**Cer 18:0;O/22:0**

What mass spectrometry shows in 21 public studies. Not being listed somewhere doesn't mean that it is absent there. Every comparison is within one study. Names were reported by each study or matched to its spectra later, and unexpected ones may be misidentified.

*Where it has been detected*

* liver (Mus musculus) [4 studies]
* blood plasma (Mus musculus) [4 studies]
* blood plasma (Homo sapiens) [3 studies]
* D17 cells (Canis lupus familiaris) [1 study]
* liver (Homo sapiens) [1 study]
* urine (Homo sapiens) [1 study]
* subcutaneous adipose tissue (Homo sapiens) [1 study]
* visceral adipose tissue (Homo sapiens) [1 study]
* bone (Homo sapiens) [1 study]
* brain organoids (Homo sapiens) [1 study]
* aortic valve (Homo sapiens) [1 study]
* MIA PaCa-2 cells (Homo sapiens) [1 study]
* blood (Homo sapiens) [1 study]
* HT-1080 cells (Homo sapiens) [1 study]
* retina (Mus musculus) [1 study]
* choroid/RPE (Mus musculus) [1 study]
* paw skin (Mus musculus) [1 study]
* heart ventricle (Mus musculus) [1 study]
* CD8+ T cells (Mus musculus) [1 study]
* bone marrow-derived macrophages (Mus musculus) [1 study]

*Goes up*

* tricuspid aortic valve tissue from female patients with fibro-calcific aortic valve disease; fibrotic vs mildly diseased section: 7.7x (n=6)
* tricuspid aortic valve tissue from female patients with fibro-calcific aortic valve disease; calcific vs mildly diseased section: 10x (n=6)
* tricuspid aortic valve tissue from male patients with fibro-calcific aortic valve disease; calcific vs mildly diseased section: 3.1x (n=8)
* bicuspid aortic valve tissue from male patients with fibro-calcific aortic valve disease; calcific vs mildly diseased section: 4.5x (n=4)
* blood plasma of adult male C57BL/6J mice; serine/glycine-depleted diet vs control diet, in wild-type mice: 2.9x (n=5)
* blood plasma of adult male FVB/NJ mice; streptozotocin-induced diabetes (16 weeks) vs non-diabetic vehicle: 1.8x (n=6)
* choroid/RPE (back of eye) of adult male C57BL/6J mice; serine/glycine-depleted diet vs control diet, in wild-type mice: 3.5x (n=5)
* choroid/RPE (back of eye) of adult male C57BL/6J mice; serine/glycine-depleted diet vs control diet, in PHGDH heterozygous mice: 2.7x (n=5)
* ventricles of 26-week-old male mice; alkylglycerol diet vs standard chow, in non-transgenic mice: 2.2x (n=7)
* liver of adult male C57BL/6J mice; high fat diet vs low fat diet, both with vehicle: 1.7x (n=12)
* liver of adult male C57BL/6J mice; serine/glycine-free high fat diet vs high fat diet, both with vehicle: 2.5x (n=12)
* liver of adult male C57BL/6J mice; serine/glycine-free vs control low fat diet, both with vehicle: 3.1x (n=10)
* liver of adult male C57BL/6J mice; high fat diet vs low fat diet, both with vehicle: 2.5x (n=10)
* paw skin of adult male C57BL/6J mice; serine/glycine-free vs complete high fat diet, both with vehicle: 1.6x (n=12)
* paw skin of aged male C57BL/6J mice; serine/glycine-depleted diet vs control diet: 2x (n=5)
* retina of adult male C57BL/6J mice; serine/glycine-depleted diet vs control diet, in wild-type mice: 2x (n=5)
* retina of adult male C57BL/6J mice; serine/glycine-depleted diet vs control diet, in PHGDH heterozygous mice: 2.2x (n=5)
* ventricles of approximately 20-week-old male FVB/N mice; dnPI3K transgene (homozygous) vs non-transgenic, males: 1.7x (n=7)

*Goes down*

* blood plasma from adult patients undergoing surgery; cirrhosis vs normal liver histology: 2.7x (n=20)
* plasma of aged male C57BL/6J mice; switch to serine-supplemented diet vs continued serine/glycine-depleted diet: 6.2x (n=5)
* bone marrow-derived macrophages from mice; LPS plus IFNγ vs untreated: 1.7x (n=4)
* choroid/RPE (back of the eye) of aged male C57BL/6J mice; serine-supplemented diet vs continued serine/glycine-depleted diet: 5.7x (n=4)
* choroid/RPE (back of the eye) of aged male C57BL/6J mice; control diet vs continued serine/glycine-depleted diet: 2.4x (n=4)
* liver biopsies from human patients; cirrhosis vs normal liver: 1.8x (n=20)
* liver of 14-week-old male BKS-db/db mice; serine supplemented diet vs control diet: 2x (n=8)
* liver of Ldlr-/- mice fed a high-fat diet; myriocin vs no myriocin, both on cis unsaturated high-fat diet: 2.6x (n=9)
* liver of Ldlr-/- mice fed a high-fat diet; myriocin vs no myriocin, both on trans unsaturated high-fat diet: 4.7x (n=9)
* paw skin of aged male C57BL/6J mice; serine-supplemented diet vs control diet after serine/glycine-depleted diet: 1.6x (n=5)
* paw skin of aged male C57BL/6J mice; switch to control diet vs continued serine/glycine-depleted diet: 2.1x (n=5)
* retina of aged male C57BL/6J mice; serine-supplemented diet vs continued serine/glycine-depleted diet: 6.3x (n=5)
* retina of aged male C57BL/6J mice; control diet vs continued serine/glycine-depleted diet: 2x (n=5)